Title: CRLF1, Cytokine receptor like factor 1 in Equus caballus

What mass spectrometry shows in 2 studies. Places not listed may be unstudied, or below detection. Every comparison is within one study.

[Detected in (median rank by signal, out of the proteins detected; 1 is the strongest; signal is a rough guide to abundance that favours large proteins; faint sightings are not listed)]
• myofibroblasts — #1200 of 3200 (1 study)
• articular cartilage — #1700 of 3000 (1 study)

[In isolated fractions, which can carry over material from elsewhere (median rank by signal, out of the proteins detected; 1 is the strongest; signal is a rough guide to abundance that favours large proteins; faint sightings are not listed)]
• myofibroblasts, culture medium — #120 of 610 (1 study)